# Caenorhabditis elegans Small ribosomal subunit protein uS7m (mrps-7)

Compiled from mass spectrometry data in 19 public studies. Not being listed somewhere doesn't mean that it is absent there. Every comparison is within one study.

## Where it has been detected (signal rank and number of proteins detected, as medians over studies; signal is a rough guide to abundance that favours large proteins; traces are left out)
- L4 larva: #1600 of 6000 (1 study)
- gonad: #1100 of 2500 (1 study)
- whole body: #1800 of 5200 (6 studies, 1100 to 2700)
- intestine: #1100 of 1800 (1 study)
- larva: #1500 of 3300 (1 study)
- whole animal: #2000 of 5000 (3 studies, 1500 to 2000)
- whole organism: #1800 of 4100 (6 studies, 590 to 2900)
- dauer larva: #1700 of 3100 (1 study)
- young adult: #2500 of 4900 (1 study)
- gravid adult: #2100 of 3400 (1 study)

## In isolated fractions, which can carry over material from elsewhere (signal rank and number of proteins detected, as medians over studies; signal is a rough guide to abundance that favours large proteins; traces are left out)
- L4 larva, mitochondria: #1700 of 5900 (1 study)

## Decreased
- whole adult C. elegans worms; daf-2(e1370) vs wild type, both at day 15 of adulthood: 2-fold (n=4)

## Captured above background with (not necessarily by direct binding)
- oligo(dT) pull-downs from young adult wild-type Caenorhabditis elegans worms; UV-crosslinked vs non-crosslinked oligo(dT) capture, wild type: quantified only in WT crosslinked (n=2)
- oligo(dT) pull-downs from young adult vhl-1(ok161) mutant Caenorhabditis elegans worms; UV-crosslinked vs non-crosslinked oligo(dT) capture, vhl-1(ok161) mutant: 6.9-fold (n=2)

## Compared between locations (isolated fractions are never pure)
- Caenorhabditis elegans; gonad vs intestine, single-worm tissue: 3.5-fold higher (n=6)